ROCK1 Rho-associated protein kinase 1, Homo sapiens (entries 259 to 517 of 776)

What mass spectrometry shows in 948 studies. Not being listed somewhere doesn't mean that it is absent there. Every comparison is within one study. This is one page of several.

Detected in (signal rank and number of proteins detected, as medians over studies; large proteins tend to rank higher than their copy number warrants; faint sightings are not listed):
  articular chondrocytes	#2100 of 7200 (1 study)
  HEK293 Flp-In cells	#2300 of 8400 (1 study)
  NCI-H1568 cells	#2100 of 7200 (1 study)
  NB4 cells	#1700 of 4900 (2 studies, 1600 to 1900)
  K562 cells	#2100 of 6900 (16 studies, middle half 1200 to 2700)
  SW480 cells	#2100 of 7400 (6 studies, 1200 to 3800)
  hepatic stellate cells	#2000 of 6400 (1 study)
  choroid plexus organoids	#2000 of 6300 (1 study)
  seminal vesicle	#1100 of 1800 (1 study)
  SiHa cells (Homo sapiens with Human papillomavirus type 16)	#1600 of 3900 (1 study)
  sputum	#1300 of 2600 (1 study)
  gingival crevicular fluid (Homo sapiens with microbial community)	#1200 of 2500 (1 study)
  EA.hy926 cells	#2300 of 7900 (2 studies, 2000 to 2500)
  oral squamous cell carcinoma	#1700 of 4600 (1 study)
  endometrium	#1600 of 4000 (1 study)
  HaCaT cells	#2100 of 7100 (4 studies, 440 to 2400)
  SH-SY5Y cells	#2200 of 7500 (11 studies, middle half 1500 to 2700)
  meninges	#1300 of 2400 (1 study)
  THP-1 cells	#2000 of 6000 (11 studies, middle half 1300 to 2600)
  podocytes	#1400 of 2900 (1 study)
  LS1034 cells	#2300 of 7900 (1 study)
  left atrium	#1900 of 5300 (1 study)
  293T cells	#2300 of 7600 (1 study)
  293T cells (Homo sapiens with Severe acute respiratory syndrome coronavirus 2)	#2300 of 7600 (1 study)
  fibroblasts (Homo sapiens with Human betaherpesvirus 5)	#2200 of 6900 (1 study)
  bone marrow mesenchymal stromal cells	#1800 of 4800 (2 studies, 1500 to 2100)
  SK-OV-3 cells	#1700 of 4400 (4 studies, 1100 to 2600)
  Tig120 fibroblasts	#1500 of 3500 (1 study)
  HCT116 cells	#2000 of 5900 (26 studies, middle half 1800 to 2600)
  aortic smooth muscle cells	#1900 of 5300 (1 study)
  lung tumor	#2100 of 6600 (3 studies, 1900 to 3700)
  THP-1 macrophages	#1900 of 5200 (8 studies, middle half 1600 to 2300)
  brain microvascular endothelial cells	#1800 of 4900 (5 studies, 1500 to 2100)
  Burkitt lymphoma tumor	#1800 of 4900 (1 study)
  cardiac fibroblasts	#1700 of 3900 (1 study)
  glomeruli	#1700 of 4000 (2 studies, 1300 to 2100)
  dermal fibroblasts	#2000 of 5700 (9 studies, middle half 1800 to 2100)
  U2OS cells	#2200 of 6500 (14 studies, middle half 1700 to 2600)
  colon	#1800 of 4500 (4 studies, 970 to 2500)
  skeletal muscle myotubes	#1600 of 3400 (2 studies, 1300 to 1800)
  cancer-associated fibroblasts	#2200 of 6700 (2 studies, 1700 to 2700)
  ovarian tumor	#2300 of 7300 (3 studies, 1400 to 3800)
  T47D cells	#2000 of 5700 (4 studies, 1100 to 2600)
  mitral valve	#1500 of 3000 (1 study)
  skull	#1700 of 4200 (2 studies, 1400 to 2100)
  OECM-1 cells	#2200 of 6700 (1 study)
  uterine fluid	#1300 of 2400 (1 study)
  colon mucosa	#1800 of 4600 (2 studies, 1500 to 2100)
  colon organoids	#2000 of 5400 (2 studies, 930 to 3000)
  T2 cells	#1800 of 4700 (1 study)
  AML cells	#2100 of 5800 (4 studies, 1300 to 2800)
  MDA-MB-231-LM2 cells	#2000 of 5600 (1 study)
  prefrontal cortex	#2500 of 8500 (1 study)
  Ramos cells	#2000 of 5500 (4 studies, 1900 to 2600)
  PEER cells	#1600 of 3400 (1 study)
  BeWo b30 cells	#1600 of 3300 (1 study)
  OVCAR-8 cells	#2200 of 6300 (2 studies, 850 to 3500)
  RPE1 cells	#1800 of 4200 (2 studies, 1700 to 1900)
  occipital cortex	#1700 of 3800 (1 study)
  melanoma	#2300 of 7300 (3 studies, 1300 to 2400)
  AML blasts	#2100 of 5800 (2 studies, 1800 to 2400)
  dental plaque (microbial community with Homo sapiens)	#1400 of 2500 (1 study)
  thoracic aorta	#2300 of 6800 (1 study)
  intestinal epithelial cell monolayers	#2000 of 5500 (1 study)
  Calu-3 cells	#2400 of 7400 (2 studies, 1800 to 2900)
  SUM159PT cells	#2100 of 6000 (4 studies, 1200 to 2900)
  hepatocytes	#2000 of 5200 (2 studies, 460 to 3500)
  RKO cells	#2200 of 6500 (6 studies, 210 to 3000)
  HEK293 cells	#2300 of 7100 (29 studies, middle half 1400 to 3500)
  breast	#2300 of 6600 (2 studies, 1700 to 2800)
  A549 cells (Homo sapiens with Influenza A virus)	#2300 of 7100 (4 studies, 1000 to 3700)
  gastric cancer cell lines	#2400 of 7500 (1 study)
  CD8+ CAR-T cells	#2200 of 6400 (1 study)
  intestine	#1400 of 2600 (1 study)
  low-grade serous ovarian cancer cells	#1600 of 3400 (1 study)
  organotypic epidermis	#2300 of 6700 (1 study)
  esophagus	#1900 of 4600 (4 studies, 490 to 2300)
  pelvis	#2100 of 5400 (1 study)
  LP-1 cells	#2500 of 8100 (1 study)
  temporal lobe	#1700 of 3800 (1 study)
  hESC-derived organoids	#2400 of 7200 (1 study)
  KM12 cells	#1800 of 4300 (1 study)
  cultured cancer cells	#2600 of 8300 (1 study)
  Huh7 cells (Homo sapiens with Severe acute respiratory syndrome coronavirus 2)	#2200 of 5900 (2 studies, 2000 to 2400)
  NCI-H660 cells	#2800 of 9500 (1 study)
  cardiac microtissue	#1600 of 3300 (1 study)
  T cells	#1800 of 4200 (6 studies, 280 to 2100)
  iris	#1500 of 2800 (1 study)
  iPSC-derived astrocytes	#2400 of 6900 (3 studies, 2100 to 2500)
  iPSC-derived macrophages	#1900 of 4500 (4 studies, 1100 to 2900)
  exocrine pancreas parenchyma	#2200 of 5900 (1 study)
  bone marrow leukemic blasts	#1300 of 2200 (1 study)
  lymphoma cell lines	#2800 of 9100 (1 study)
  leukemic stem/progenitor cells	#2600 of 7800 (1 study)
  NLF cells	#1700 of 3600 (1 study)
  Huh1 cells	#2200 of 5900 (2 studies, 810 to 3600)
  OPM-2 cells	#2600 of 8100 (1 study)
  iPSC-derived cardiac cells	#2400 of 6800 (1 study)
  cerebellum	#1800 of 3900 (1 study)
  glomerulus	#1300 of 1900 (3 studies, 1200 to 2700)
  macrophages	#1800 of 3600 (2 studies, 1300 to 2200)
  KYSE-270 cells	#2700 of 8300 (1 study)
  Huh7 cells	#2500 of 7300 (10 studies, middle half 1300 to 3000)
  meningioma	#1400 of 2100 (1 study)
  lung microvascular endothelial cells	#2000 of 4600 (1 study)
  endothelial cells	#2000 of 4300 (1 study)
  SU.86.86 cells	#2700 of 7900 (1 study)
  tumor pericytes	#2200 of 5600 (1 study)
  N/TERT keratinocytes	#2100 of 4700 (1 study)
  CD8+ T cells	#1600 of 2600 (1 study)
  HK-2 cells (Homo sapiens with Severe acute respiratory syndrome coronavirus 2)	#2000 of 4300 (1 study)
  Expi293F cells	#1800 of 3400 (1 study)
  iPSC-derived podocytes	#1800 of 3400 (1 study)
  SW1463 cells	#2800 of 8600 (1 study)
  enteroids	#2400 of 6300 (1 study)
  tear fluid	#1700 of 3200 (2 studies, 1200 to 2300)
  SW1990 cells	#2600 of 7000 (1 study)
  U251 cells	#2500 of 6600 (2 studies, 1700 to 3300)
  chronic lymphocytic leukemia cells	#1900 of 3800 (3 studies, 1300 to 2000)
  MCF-7 cells	#2500 of 6400 (19 studies, middle half 1700 to 2700)
  OCI-AML3 cells	#2000 of 4300 (3 studies, 1400 to 2400)
  HFF-1 cells	#2100 of 4700 (4 studies, 560 to 2500)
  JeKo-1 cells	#2300 of 5500 (1 study)
  GAMG cells	#2600 of 7000 (2 studies, 2200 to 3000)
  A549 cells (Homo sapiens with Severe acute respiratory syndrome coronavirus 2)	#2100 of 4500 (3 studies, 1400 to 2100)
  NBL-S cells	#1900 of 3900 (1 study)
  LPS141 cells	#2500 of 6600 (1 study)
  endothelial colony forming cells	#2800 of 8300 (1 study)
  skin organoid epidermis	#2600 of 7100 (1 study)
  DLD-1 cells	#2300 of 5600 (6 studies, 1800 to 3100)
  intestinal organoid monolayers (Homo sapiens with microbial community)	#2500 of 6300 (1 study)
  proximal tubular epithelial cells	#2500 of 6400 (1 study)
  pelvis bone marrow	#2300 of 5500 (1 study)
  skin	#2000 of 4200 (6 studies, 1600 to 2700)
  occipital artery	#2000 of 4200 (1 study)
  cerebral organoids	#2600 of 6800 (5 studies, 1200 to 4500)
  kidney endothelial cells	#2900 of 8500 (1 study)
  white matter	#2600 of 6900 (1 study)
  placental villi	#1800 of 3200 (1 study)
  diffuse intrinsic pontine glioma cells	#2000 of 4100 (1 study)
  visceral adipose tissue	#1600 of 2500 (1 study)
  MV4-11 cells	#2600 of 6700 (5 studies, 1300 to 2800)
  DAOY cells	#2700 of 7000 (1 study)
  Ewing sarcoma xenograft tumors (Homo sapiens with Mus musculus)	#2400 of 5600 (1 study)
  aortic endothelial cells	#2500 of 6100 (2 studies, 1800 to 3200)
  SNU-423 cells	#2600 of 6600 (1 study)
  low-grade serous ovarian carcinoma cell lines	#2400 of 5500 (1 study)
  iPS cells	#2700 of 7100 (2 studies, 2600 to 2900)
  lung endothelial cells	#3000 of 8500 (1 study)
  HUVEC	#2600 of 6500 (5 studies, 1500 to 3900)
  RPTEC/TERT1 cells	#2100 of 4000 (1 study)
  MCF10A cells	#2700 of 6800 (6 studies, 2000 to 3300)
  KARPAS-45 cells	#1900 of 3400 (1 study)
  glioma stem cells	#3000 of 8500 (2 studies, 1700 to 4300)
  SCaBER cells	#2400 of 5400 (1 study)
  mobilized peripheral blood CD34+ cells	#3000 of 8300 (1 study)
  cholangiocytes	#2800 of 7500 (1 study)
  AC16 cells	#2600 of 6500 (2 studies, 1900 to 3400)
  right atrial appendage	#2100 of 3900 (1 study)
  peripheral blood leukemia cells	#2500 of 5600 (3 studies, 1900 to 2800)
  H460 cells	#2700 of 6500 (1 study)
  Panc-1 cells	#2700 of 6600 (5 studies, 1100 to 3700)
  patient-derived tumoroids	#2700 of 6600 (1 study)
  skull bone marrow	#2200 of 4300 (1 study)
  MEG-01 cells	#2800 of 7300 (2 studies, 2800 to 2900)
  glioblastoma cells	#2800 of 7200 (3 studies, 1400 to 3100)
  MOLM-13 cells	#2600 of 5800 (3 studies, 1400 to 3000)
  liver	#2400 of 5100 (11 studies, middle half 2000 to 3200)
  A549 cells	#2900 of 7200 (19 studies, middle half 2000 to 3200)
  CD8+ T cell clones	#1800 of 2800 (1 study)
  HEK293T cells (Homo sapiens with Severe acute respiratory syndrome coronavirus 2)	#2400 of 5200 (1 study)
  KGN cells	#2200 of 4100 (3 studies, 1500 to 2700)
  pancreatic β-like cell spheroids	#1600 of 2400 (1 study)
  astrocytes (Homo sapiens with Severe acute respiratory syndrome coronavirus 2)	#2500 of 5600 (1 study)
  HAP1 cells	#2900 of 7100 (9 studies, middle half 2500 to 3400)
  SGBS preadipocytes	#1700 of 2600 (1 study)
  cardiac endothelial cells	#3100 of 8400 (1 study)
  Flp-In 293 cells	#3000 of 7700 (1 study)
  A549-ACE2 cells (Homo sapiens with Severe acute respiratory syndrome coronavirus 2)	#2600 of 5700 (3 studies, 550 to 2900)
  SW620 cells	#2800 of 6800 (3 studies, 1800 to 3300)
  brain endothelial cells	#3100 of 8500 (1 study)
  induced neurons	#3000 of 7600 (3 studies, 1400 to 3200)
  colon goblet cells	#2800 of 6800 (1 study)
  circulating osteoprogenitor cells	#1800 of 2900 (1 study)
  microglia	#2900 of 7200 (1 study)
  A431 cells	#3000 of 8000 (2 studies, 1400 to 4700)
  QH cells	#2000 of 3500 (1 study)
  colorectal tumor	#2700 of 6100 (3 studies, 2600 to 3100)
  astrocytes (Homo sapiens with Human immunodeficiency virus 1 with Severe acute respiratory syndrome coronavirus 2)	#2600 of 5600 (1 study)
  cytotrophoblast progenitor cells	#1900 of 2900 (1 study)
  Flp-In T-REx 293 cells	#3200 of 8300 (1 study)
  pancreatic cancer cells	#2900 of 7000 (2 studies, 2700 to 3100)
  thyroid gland	#2200 of 4000 (1 study)
  PC-3 and PC-3M cells	#1800 of 2600 (1 study)
  Panc 10.05 cells	#2600 of 5500 (1 study)
  VCaP cells	#2800 of 6300 (2 studies, 2400 to 3200)
  myocardium	#2700 of 6000 (1 study)
  ERα-CALUX cells	#2400 of 4700 (1 study)
  A549-ACE2 cells	#2600 of 5700 (3 studies, 590 to 2700)
  cerebral cortex	#2800 of 6200 (2 studies, 2100 to 3400)
  bone marrow mesenchymal progenitor cells	#2100 of 3500 (1 study)
  DU145 cells	#2800 of 6200 (2 studies, 2500 to 3000)
  fibroblastic foci	#1800 of 2700 (1 study)
  EBC-1 cells	#3000 of 7100 (1 study)
  AMO-1 cells	#2600 of 5300 (1 study)
  iPSC-derived cardiomyocytes	#2800 of 6100 (6 studies, 1900 to 3800)
  skeletal muscle	#2500 of 5100 (1 study)
  SCC13 cells	#2300 of 4400 (1 study)
  kidney tubules	#2500 of 5000 (1 study)
  mature monocyte-derived dendritic cells	#2200 of 3800 (1 study)
  CD34+ bone marrow cells	#2300 of 4100 (1 study)
  neuroepithelial stem cells	#2000 of 3200 (1 study)
  placental villi (Homo sapiens with Zika virus)	#2000 of 3200 (1 study)
  olfactory mucosa	#2100 of 3300 (1 study)
  LM3 cells	#2600 of 5300 (1 study)
  induced pluripotent stem cells	#3200 of 7800 (13 studies, middle half 1900 to 4200)
  kidney	#2400 of 4500 (3 studies, 1900 to 2700)
  NB1 cells	#3300 of 8300 (2 studies, 2900 to 3700)
  prostate cancer cells	#3300 of 8400 (2 studies, 2500 to 4100)
  NCI-H292 cells	#2800 of 6000 (1 study)
  MIA PaCa-2 cells	#2800 of 6100 (7 studies, 440 to 3500)
  pheochromocytoma cells	#2200 of 3600 (1 study)
  OV81.2 cells	#3100 of 7200 (1 study)
  Huh7 xenograft tumor (Homo sapiens with Mus musculus)	#2400 of 4400 (1 study)
  liver endothelial cells	#3300 of 8400 (1 study)
  KM12SM cells	#3000 of 6700 (1 study)
  blood outgrowth endothelial cells	#3300 of 8300 (1 study)
  prostate	#2500 of 4700 (2 studies, 1600 to 3400)
  honeycomb cyst airway	#2200 of 3500 (1 study)
  vertebra bone marrow	#2700 of 5400 (1 study)
  pancreatic islets	#2800 of 5800 (2 studies, 1600 to 4000)
  peripheral blood leukocytes	#2300 of 4100 (1 study)
  Hep3B2.1-7 cells	#3000 of 6600 (1 study)
  RCC4 cells	#2900 of 6300 (1 study)
  MUTZ-3 cells	#2400 of 4200 (1 study)
  coronary artery endothelial cells	#2600 of 4800 (2 studies, 1900 to 3200)
  A375 cells	#2900 of 6200 (10 studies, middle half 1700 to 3400)
  PSN1 cells	#3500 of 8900 (1 study)
  H1299 cells	#3200 of 7500 (2 studies, 3000 to 3500)
  frontal cortex	#2700 of 5300 (2 studies, 1800 to 3600)
  astrocytes	#2600 of 4800 (2 studies, 2400 to 2800)
  paraganglioma	#2200 of 3500 (1 study)
  neural stem cells	#3400 of 8400 (2 studies, 2900 to 4000)
  OVSAHO cells	#2600 of 5000 (1 study)
  telencephalic organoids	#2900 of 5900 (1 study)
  HepAD38 cells	#2500 of 4400 (1 study)
  KM12C cells	#3100 of 6800 (1 study)
  MM.1S cells	#2900 of 5900 (7 studies, 380 to 3600)
  myoblasts (Homo sapiens with Zika virus)	#2200 of 3300 (1 study)
  medulla oblongata	#2000 of 2900 (1 study)
  peripheral blood AML blasts	#2800 of 5500 (1 study)
  HepG2 cells	#3200 of 7200 (15 studies, middle half 2300 to 4000)
  HFF-1 cells (Homo sapiens with Human betaherpesvirus 5)	#2700 of 5100 (1 study)
  pancreatic stellate cells	#2500 of 4200 (1 study)
  MOLT-16 cells	#2200 of 3400 (1 study)
  A549-ACE2 cells (Homo sapiens with Severe acute respiratory syndrome-related coronavirus)	#2900 of 5700 (1 study)
  3D bone model	#2200 of 3300 (1 study)
  A549 cells (Homo sapiens with Influenza B virus)	#2800 of 5300 (1 study)
  myoblasts	#2300 of 3400 (1 study)